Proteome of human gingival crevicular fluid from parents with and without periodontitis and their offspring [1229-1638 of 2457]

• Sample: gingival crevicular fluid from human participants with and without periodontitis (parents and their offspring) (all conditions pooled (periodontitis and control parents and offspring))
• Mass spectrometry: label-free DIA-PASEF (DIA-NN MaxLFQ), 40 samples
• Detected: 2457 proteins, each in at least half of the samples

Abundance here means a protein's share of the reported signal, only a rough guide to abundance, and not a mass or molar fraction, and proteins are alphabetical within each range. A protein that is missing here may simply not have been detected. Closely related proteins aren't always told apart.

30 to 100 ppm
AACS (Acetoacetyl-CoA synthetase); AAMDC (Mth938 domain-containing protein); AARS1 (Alanine--tRNA ligase, cytoplasmic); ABCF1 (ATP-binding cassette sub-family F member 1); ACAA2 (3-ketoacyl-CoA thiolase, mitochondrial); ACAP1 (Arf-GAP with coiled-coil, ANK repeat and PH domain-containing protein 1); ACAP2 (Arf-GAP with coiled-coil, ANK repeat and PH domain-containing protein 2); ACOX1 (Peroxisomal acyl-coenzyme A oxidase 1); ACSL3 (Fatty acid CoA ligase Acsl3); Acyl; ADISSP (Adipose-secreted signaling protein); ADK (Adenosine kinase); ADSL (Adenylosuccinate lyase); AGFG1 (Arf-GAP domain and FG repeat-containing protein 1); AGRN (Agrin); AHCYL1/AHCYL2 (S-adenosylhomocysteine hydrolase-like protein 1); AHSA1 (Activator of 90 kDa heat shock protein ATPase homolog 1); AIMP1 (Aminoacyl tRNA synthase complex-interacting multifunctional protein 1); AIP (AH receptor-interacting protein).
AK3 (GTP:AMP phosphotransferase AK3, mitochondrial); Alanine (Alanine); ALDH1A3 (Retinaldehyde dehydrogenase 3); ALDH3A2 (Aldehyde dehydrogenase family 3 member A2); ALDH3B1 (Aldehyde dehydrogenase family 3 member B1); AMPD2 (AMP deaminase 2); ANKRD44 (Serine/threonine-protein phosphatase 6 regulatory ankyrin repeat subunit B); ANP32E (Acidic leucine-rich nuclear phosphoprotein 32 family member E); AP3B1 (AP-3 complex subunit beta-1); APAF1 (Apoptotic protease-activating factor 1); APOBR (Apolipoprotein B receptor); ARHGEF2 (Rho guanine nucleotide exchange factor 2); ARHGEF6 (Rho guanine nucleotide exchange factor 6); ARRB2 (Beta-arrestin-2); ASAP1 (Arf-GAP with SH3 domain, ANK repeat and PH domain-containing protein 1); ASL (Argininosuccinate lyase); ATG7 (Ubiquitin-like modifier-activating enzyme ATG7); ATP2A2 (Sarcoplasmic/endoplasmic reticulum calcium ATPase 2); ATP5F1C (ATP synthase F(1) complex subunit gamma, mitochondrial).
ATP5MG (ATP synthase F(0) complex subunit g, mitochondrial); ATP5MK (ATP synthase F(0) complex subunit k, mitochondrial); ATP5PB (ATP synthase peripheral stalk subunit b, mitochondrial); ATP5PO (ATP synthase peripheral stalk subunit OSCP, mitochondrial); ATP6AP2 (Renin receptor); ATP6V1H (V-type proton ATPase subunit H); BAG6 (Large proline-rich protein BAG6); BAIAP2 (BAR/IMD domain-containing adapter protein 2); BBOX1 (Gamma-butyrobetaine dioxygenase); BICD2 (Protein bicaudal D homolog 2); BPNT1 (3'(2'),5'-bisphosphate nucleotidase 1); BROX (BRO1 domain-containing protein BROX); BUB3 (Mitotic checkpoint protein BUB3); BZW1 (eIF5-mimic protein 2); BZW2 (eIF5-mimic protein 1); C1QBP (Complement component 1 Q subcomponent-binding protein, mitochondrial); C8G (Complement component C8 gamma chain); CAD (Multifunctional protein CAD); Caffeyl-CoA (Caffeyl-CoA).
CALML5 (Calmodulin-like protein 5); CAMK2G (Calcium/calmodulin-dependent protein kinase type II subunit gamma); CAPRIN1 (Caprin-1); CASP8 (Caspase-8); CBR3 (Carbonyl reductase [NADPH] 3); CCDC124 (Coiled-coil domain-containing protein 124); CCDC6 (Coiled-coil domain-containing protein 6); CCDC88B (Coiled-coil domain-containing protein 88B); CCDC93 (Coiled-coil domain-containing protein 93); CD9 (CD9 antigen); CDSN (Corneodesmosin); CEACAM5 (Cell adhesion molecule CEACAM5); CIAPIN1 (Anamorsin); CIRBP (Cold-inducible RNA-binding protein); CKAP5 (Cytoskeleton-associated protein 5); CLIC4 (Chloride intracellular channel protein 4); CNDP1 (Beta-Ala-His dipeptidase); COASY (Bifunctional coenzyme A synthase); COL12A1 (Collagen alpha-1(XII) chain).
COL6A3 (Collagen alpha-3(VI) chain); COPS2 (COP9 signalosome complex subunit 2); COPS4 (COP9 signalosome complex subunit 4); CPNE2 (Copine-2); CPVL (Probable serine carboxypeptidase CPVL); CRK (Adapter molecule crk); CRLF3 (Cytokine receptor-like factor 3); CRP-like (CRP-like); CRYBG1 (Beta/gamma crystallin domain-containing protein 1); CSE1L (Exportin-2); CSNK1A1 (Casein kinase I isoform alpha); CSTF2 (Cleavage stimulation factor subunit 2); CTNNB1 (Catenin beta-1); CTSA (Lysosomal protective protein); CTTN (Src substrate cortactin); CYB5R1 (NADH-cytochrome b5 reductase 1); CYB5R3 (NADH-cytochrome b5 reductase 3); CYC1 (Cytochrome c1, heme protein, mitochondrial); CZIB (CXXC motif containing zinc binding protein).
DCPS (m7GpppX diphosphatase); DDAH2 (Putative hydrolase DDAH2); DDB1 (DNA damage-binding protein 1); DDX1 (ATP-dependent RNA helicase DDX1); DDX3X (ATP-dependent RNA helicase DDX3X); DDX5 (Probable ATP-dependent RNA helicase DDX5); DEF6 (Differentially expressed in FDCP 6 homolog); DERA (Deoxyribose-phosphate aldolase); DGKA (Diacylglycerol kinase alpha); Diacylglycerol (Diacylglycerol); DLG1 (Disks large homolog 1); DMTN (Dematin); DNAJA1 (DnaJ homolog subfamily A member 1); DNAJA2 (DnaJ homolog subfamily A member 2); DNAJB11 (DnaJ homolog subfamily B member 11); DNAJC13 (DnaJ homolog subfamily C member 13); DOCK2 (Dedicator of cytokinesis protein 2); DPP7 (Dipeptidyl peptidase 2); DRG1 (Developmentally-regulated GTP-binding protein 1).
DSC3 (Desmocollin-3); DYNC1I2 (Cytoplasmic dynein 1 intermediate chain 2); ECH1 (Delta(3,5)-Delta(2,4)-dienoyl-CoA isomerase, mitochondrial); ECHS1 (Enoyl-CoA hydratase, mitochondrial); ECI1 (Enoyl-CoA delta isomerase 1, mitochondrial); ECPAS (Proteasome adapter and scaffold protein ECM29); EEA1 (Early endosome antigen 1); EHD4 (EH domain-containing protein 4); EIF1B/EIF1 (Eukaryotic translation initiation factor 1b); EIF2A (Eukaryotic translation initiation factor 2A); EIF2S2 (Eukaryotic translation initiation factor 2 subunit 2); EIF3A (Eukaryotic translation initiation factor 3 subunit A); EIF3D (Eukaryotic translation initiation factor 3 subunit D); EIF3E (Eukaryotic translation initiation factor 3 subunit E); ENDOU (Uridylate-specific endoribonuclease); EPS15 (Epidermal growth factor receptor substrate 15); EPS15L1 (Epidermal growth factor receptor substrate 15-like 1); EPS8L1 (Epidermal growth factor receptor kinase substrate 8-like protein 1); ERAP1 (Endoplasmic reticulum aminopeptidase 1).
ERLIN2 (Erlin-2); ETHE1 (Persulfide dioxygenase ETHE1, mitochondrial); EXOC1 (Exocyst complex component 1); EXOC4 (Exocyst complex component 4); F11R (Junctional adhesion molecule A); F13A1 (Coagulation factor XIII A chain); F13B (Coagulation factor XIII B chain); F5 (Coagulation factor V); FAF1 (FAS-associated factor 1); FAM107B (Protein FAM107B); FAM120A (Constitutive coactivator of PPAR-gamma-like protein 1); FAM3D (Protein FAM3D); FAM83H (Protein FAM83H); FBP1 (Fructose-1,6-bisphosphatase 1); FCGBP (IgGFc-binding protein); Fe(3+); FEN1 (Flap endonuclease 1); FERMT1 (Fermitin family homolog 1); FES (Tyrosine-protein kinase Fes/Fps).
FGD3 (FYVE, RhoGEF and PH domain-containing protein 3); Fimbrial (Fimbrial); Formate (Formate); Formate--tetrahydrofolate (Formate--tetrahydrofolate); FUCA1 (Tissue alpha-L-fucosidase); GALK1 (Galactokinase); GALM (Galactose mutarotase); GALNS (N-acetylgalactosamine-6-sulfatase); GAPVD1 (GTPase-activating protein and VPS9 domain-containing protein 1); GART (Trifunctional purine biosynthetic protein adenosine-3); GGT3P/GGT1/GGT2P (Putative glutathione hydrolase 3 proenzyme); GIMAP4 (GTPase IMAP family member 4); Glutamate (Glutamate); GMPPA (Mannose-1-phosphate guanylyltransferase regulatory subunit alpha); GMPS (GMP synthase [glutamine-hydrolyzing]); GNA13 (Guanine nucleotide-binding protein subunit alpha-13); GNAS (Guanine nucleotide-binding protein G(s) subunit alpha isoforms short); GNS (N-acetylglucosamine-6-sulfatase); GOLGA7 (Golgin subfamily A member 7).
GOT2 (Aspartate aminotransferase, mitochondrial); GRHPR (Glyoxylate reductase/hydroxypyruvate reductase); GSDMD (Gasdermin-D); GSPT1 (Eukaryotic peptide chain release factor GTP-binding subunit ERF3A); H6PD (GDH/6PGL endoplasmic bifunctional protein); HBQ1 (Hemoglobin subunit theta-1); HDLBP (Vigilin); HEXA (Beta-hexosaminidase subunit alpha); HIBADH (3-hydroxyisobutyrate dehydrogenase, mitochondrial); HNRNPA0 (Heterogeneous nuclear ribonucleoprotein A0); HNRNPA3 (Heterogeneous nuclear ribonucleoprotein A3); HPCAL1 (Hippocalcin-like protein 1); HPR (Haptoglobin-related protein); HSD17B12 (Very-long-chain 3-oxoacyl-CoA reductase); HSD17B4 (Peroxisomal multifunctional enzyme type 2); HSDL2 (Hydroxysteroid dehydrogenase-like protein 2); HUWE1 (E3 ubiquitin-protein ligase HUWE1); hypothetical (hypothetical); IDI1 (Isopentenyl-diphosphate Delta-isomerase 1).
IFI35 (Interferon-induced 35 kDa protein); IGBP1 (Immunoglobulin-binding protein 1); IGF2R (Cation-independent mannose-6-phosphate receptor); IMMT (MICOS complex subunit MIC60); IMPDH1 (Inosine-5'-monophosphate dehydrogenase 1); IPO5 (Importin-5); ISOC1 (Isochorismatase domain-containing protein 1); ITGA6 (Integrin alpha-6); LBP (Lipopolysaccharide-binding protein); LCN1 (Lipocalin-1); LMO7 (LIM domain only protein 7); LNPK (Endoplasmic reticulum junction formation protein lunapark); LPO (Lactoperoxidase); LRBA (Lipopolysaccharide-responsive and beige-like anchor protein); LRCH4 (Leucine-rich repeat and calponin homology domain-containing protein 4); LRPPRC (Leucine-rich PPR motif-containing protein, mitochondrial); LSM2 (U6 snRNA-associated Sm-like protein LSm2); LZIC (Protein LZIC); MAN2B1 (Lysosomal alpha-mannosidase).
MAOB (Amine oxidase [flavin-containing] B); MAP2K2 (Dual specificity mitogen-activated protein kinase kinase 2); MAP2K4 (Dual specificity mitogen-activated protein kinase kinase 4); MARS1 (Methionine--tRNA ligase, cytoplasmic); MBOAT7 (Membrane-bound acylglycerophosphatidylinositol O-acyltransferase MBOAT7); MLEC (Malectin); MME (Neprilysin); MPP1 (55 kDa erythrocyte membrane protein); MPST (3-mercaptopyruvate sulfurtransferase); MTDH (Protein LYRIC); MYG1 (MYG1 exonuclease); MYH10 (Myosin-10); MYO1B (Unconventional myosin-Ib); MYO1E (Unconventional myosin-Ie); MYO1G (Unconventional myosin-Ig); MYO6 (Unconventional myosin-VI); MYOF (Myoferlin); NADK (NAD kinase); NADP-specific (NADP-specific).
NAPG (Gamma-soluble NSF attachment protein); NARS1 (Asparagine--tRNA ligase, cytoplasmic); NAXE (NAD(P)H-hydrate epimerase); NBEAL2 (Neurobeachin-like protein 2); NCKAP1 (Nck-associated protein 1); NCSTN (Nicastrin); NDUFA9 (NADH dehydrogenase [ubiquinone] 1 alpha subcomplex subunit 9, mitochondrial); NFKB1 (Nuclear factor NF-kappa-B p105 subunit); NHLRC2 (NHL repeat-containing protein 2); NIF3L1 (NIF3-like protein 1); NLRC4 (NLR family CARD domain-containing protein 4); NMI (N-myc-interactor); NMT1 (Glycylpeptide N-tetradecanoyltransferase 1); NRDC (Nardilysin); NT5C3A (Cytosolic 5'-nucleotidase 3A); NUDT21 (Cleavage and polyadenylation specificity factor subunit 5); NUMA1 (Nuclear mitotic apparatus protein 1); NUP93 (Nuclear pore complex protein Nup93); O-acetylserine (O-acetylserine).
OGDH (2-oxoglutarate dehydrogenase complex component E1); Ornithine (Ornithine); PABPN1 (Polyadenylate-binding protein 2); PARP4 (Protein mono-ADP-ribosyltransferase PARP4); PCBD1 (Pterin-4-alpha-carbinolamine dehydratase); PCYT1A (Choline-phosphate cytidylyltransferase A); PDAP1 (28 kDa heat- and acid-stable phosphoprotein); PDHB (Pyruvate dehydrogenase E1 component subunit beta, mitochondrial); PDLIM4 (PDZ and LIM domain protein 4); PDLIM5 (PDZ and LIM domain protein 5); PDXDC1 (Pyridoxal-dependent decarboxylase domain-containing protein 1); PFAS (Phosphoribosylformylglycinamidine synthase); PFDN1 (Prefoldin subunit 1); PGM3 (Phosphoacetylglucosamine mutase); PGRMC2 (Membrane-associated progesterone receptor component 2); Phenyllactate (Phenyllactate); Phosphoenolpyruvate-protein (Phosphoenolpyruvate-protein); PICALM (Phosphatidylinositol-binding clathrin assembly protein); PIN1 (Peptidyl-prolyl cis-trans isomerase NIMA-interacting 1).
PITHD1 (PITH domain-containing protein 1); PKN1 (Serine/threonine-protein kinase N1); PLCD1 (1-phosphatidylinositol 4,5-bisphosphate phosphodiesterase delta-1); PLPBP (Pyridoxal phosphate homeostasis protein); POR (NADPH--cytochrome P450 reductase); PPIC (Peptidyl-prolyl cis-trans isomerase C); PPID (Peptidyl-prolyl cis-trans isomerase D); PPM1F (Protein phosphatase 1F); PPME1 (Protein phosphatase methylesterase 1); PPP1R13L (RelA-associated inhibitor); PPP2R5A (Serine/threonine-protein phosphatase 2A 56 kDa regulatory subunit alpha isoform); PPP4C (Serine/threonine-protein phosphatase 4 catalytic subunit); PPP6R1 (Serine/threonine-protein phosphatase 6 regulatory subunit 1); PRCP (Lysosomal Pro-X carboxypeptidase); Propionyl-CoA (Propionyl-CoA); PSMC4 (26S proteasome regulatory subunit 6B); PSME3 (Proteasome activator complex subunit 3); PSPC1 (Paraspeckle component 1); PSPH (Phosphoserine phosphatase).
PTPN7 (Tyrosine-protein phosphatase non-receptor type 7); PURA (Transcriptional activator protein Pur-alpha); PYGB (Glycogen phosphorylase, brain form); Pyruvate (Pyruvate,); QPCT (Glutaminyl-peptide cyclotransferase); RAB11FIP1 (Rab11 family-interacting protein 1); RAB24 (Ras-related protein Rab-24); RAB33B (Ras-related protein Rab-33B); RAB3GAP2 (Rab3 GTPase-activating protein non-catalytic subunit); RAB9A (Ras-related protein Rab-9A); RANGAP1 (Ran GTPase-activating protein 1); RASSF2 (Ras association domain-containing protein 2); Response (Response); ROCK1 (Rho-associated protein kinase 1); RPL10A (Large ribosomal subunit protein uL1); RPL18A (Large ribosomal subunit protein eL20); RPL5 (Large ribosomal subunit protein uL18); RPRD1B (Regulation of nuclear pre-mRNA domain-containing protein 1B); RPS6KA1 (Ribosomal protein S6 kinase alpha-1).
RPS6KA3 (Ribosomal protein S6 kinase alpha-3); RPTN (Repetin); RRAGC/RRAGD (Ras-related GTP-binding protein C); RTCB (RNA-splicing ligase RtcB homolog); RTRAF (RNA transcription, translation and transport factor protein); RUFY1 (RUN and FYVE domain-containing protein 1); SAMD9 (Sterile alpha motif domain-containing protein 9); SCRN1 (Secernin-1); SDCBP (Syntenin-1); SDCBP2 (Syntenin-2); SEC23A (Protein transport protein Sec23A); SEC24D (Protein transport protein Sec24D); SELL (L-selectin); SEQF1013_01824; SEQF1013_02165 (2,3-bisphosphoglycerate-dependent); SEQF1013_02398; SEQF1604_00606; SEQF1674_02351; SEQF1986_01907.
SEQF2575_02153; SERBP1 (SERPINE1 mRNA-binding protein 1); SERPINA10 (Protein Z-dependent protease inhibitor); SERPINA5 (Plasma serine protease inhibitor); SERPINB12 (Serpin B12); SF3B3 (Splicing factor 3B subunit 3); SH3BP1 (SH3 domain-binding protein 1); SH3GLB1 (Endophilin-B1); SH3GLB2 (Endophilin-B2); SH3PXD2B (SH3 and PX domain-containing protein 2B); SHMT1 (Serine hydroxymethyltransferase, cytosolic); SIPA1 (Signal-induced proliferation-associated protein 1); SKIC8 (Superkiller complex protein 8); SLC25A24 (Mitochondrial adenyl nucleotide antiporter SLC25A24); SMC1A (Structural maintenance of chromosomes protein 1A); SMC3 (Structural maintenance of chromosomes protein 3); SNAP23 (Synaptosomal-associated protein 23); SNF8 (Vacuolar-sorting protein SNF8); SNRNP200 (U5 small nuclear ribonucleoprotein 200 kDa helicase).
SNRPA1 (U2 small nuclear ribonucleoprotein A'); SNX27 (Sorting nexin-27); SNX6 (Sorting nexin-6); SORL1 (Sortilin-related receptor); SPINK5 (Serine protease inhibitor Kazal-type 5); SPTBN2 (Spectrin beta chain, non-erythrocytic 2); SRP68 (Signal recognition particle subunit SRP68); SSH3 (Protein phosphatase Slingshot homolog 3); SSR4 (Translocon-associated protein subunit delta); STAT3 (Signal transducer and activator of transcription 3); STAT5B (Signal transducer and activator of transcription 5B); STIM1 (Stromal interaction molecule 1); STK10 (Serine/threonine-protein kinase 10); STK26 (Serine/threonine-protein kinase 26); STOML2 (Stomatin-like protein 2, mitochondrial); STT3A (Dolichyl-diphosphooligosaccharide--protein glycosyltransferase subunit STT3A); STX12 (Syntaxin-12); STX3 (Syntaxin-3); SUCLG1 (Succinate--CoA ligase [ADP/GDP-forming] subunit alpha, mitochondrial).
SUCLG2 (Succinate--CoA ligase [GDP-forming] subunit beta, mitochondrial); SWAP70 (Switch-associated protein 70); SYK (Tyrosine-protein kinase SYK); TAOK3 (Serine/threonine-protein kinase TAO3); TARDBP (TAR DNA-binding protein 43); TBCB (Tubulin-folding cofactor B); TCIRG1 (V-type proton ATPase 116 kDa subunit a 3); THEMIS2 (Protein THEMIS2); THOP1 (Thimet oligopeptidase); THRAP3 (Thyroid hormone receptor-associated protein 3); TIPRL (TIP41-like protein); TJP2 (Tight junction protein 2); TMEM30A (Cell cycle control protein 50A); TMEM43 (Transmembrane protein 43); TMX4 (Thioredoxin-related transmembrane protein 4); TNKS1BP1 (182 kDa tankyrase-1-binding protein); TNPO1 (Transportin-1); TNPO3 (Transportin-3); TOP1 (DNA topoisomerase 1).
TPSB2/TPSAB1 (Tryptase beta-2); TRADD (Tumor necrosis factor receptor type 1-associated DEATH domain protein); TRIM16 (Tripartite motif-containing protein 16); TRIM21 (E3 ubiquitin-protein ligase TRIM21); TRIM25 (E3 ubiquitin/ISG15 ligase TRIM25); Triosephosphate (Triosephosphate); TRIP10 (Cdc42-interacting protein 4); TSG101 (Tumor susceptibility gene 101 protein); TSNAX (Translin-associated protein X); TXNRD1 (Thioredoxin reductase 1, cytoplasmic); UBA2 (SUMO-activating enzyme subunit 2); UBA7 (Ubiquitin-like modifier-activating enzyme 7); UBLCP1 (Ubiquitin-like domain-containing CTD phosphatase 1); UBQLN1 (Ubiquilin-1); UBR4 (E3 ubiquitin-protein ligase UBR4); UFM1 (Ubiquitin-fold modifier 1); UQCRC1 (Cytochrome b-c1 complex subunit 1, mitochondrial); USP15 (Ubiquitin carboxyl-terminal hydrolase 15); USP9X (Ubiquitin carboxyl-terminal hydrolase 9X).
VAPB (Vesicle-associated membrane protein-associated protein B/C); VNN1 (Pantetheinase); VPS36 (Vacuolar protein-sorting-associated protein 36); WASF2 (Actin-binding protein WASF2); WASHC4 (WASH complex subunit 4); WDR44 (WD repeat-containing protein 44); WNK1 (Serine/threonine-protein kinase WNK1); XDH (Xanthine dehydrogenase/oxidase); XPO7 (Exportin-7); Y-FGCZCont00231; YKT6 (Synaptobrevin homolog YKT6).